# TMEM33 (Transmembrane protein 33), Sus scrofa [A0A286ZXJ3]

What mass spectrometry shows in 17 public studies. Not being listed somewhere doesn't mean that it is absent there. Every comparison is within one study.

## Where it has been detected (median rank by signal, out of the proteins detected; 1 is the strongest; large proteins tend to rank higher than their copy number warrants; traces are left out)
- cecum	rank 720 of 3500 (1 study)
- proximal colon	rank 760 of 3500 (1 study)
- liver	rank 1400 of 5600 (1 study)
- lung	rank 1600 of 6100 (1 study)
- granulosa cells	rank 1400 of 3700 (2 studies, 700 to 2000)
- pancreatic ductal organoids	rank 2200 of 8300 (1 study)
- caudate nucleus	rank 1800 of 5100 (1 study)
- duodenum	rank 1600 of 3500 (1 study)
- pituitary gland	rank 2300 of 6400 (1 study)
- endometrium	rank 2000 of 5100 (1 study)
- jejunum	rank 1700 of 3500 (1 study)
- lung	rank 2100 of 4600 (1 study)
- kidney	rank 1800 of 3300 (1 study)
- IPEC-J2 cells	rank 1400 of 2000 (1 study)
- pancreas	rank 2800 of 6500 (2 studies, 1500 to 4100)
- stomach pylorus	rank 1900 of 3000 (1 study)
- ileum	rank 2100 of 3300 (1 study)
- cerebral cortex	rank 2500 of 4600 (1 study)
- skeletal muscle	rank 2100 of 3000 (1 study)
- distal colon	rank 2200 of 3200 (1 study)
- anterior pituitary cells	rank 3200 of 6400 (1 study)
- longissimus dorsi muscle	rank 3200 of 5100 (1 study)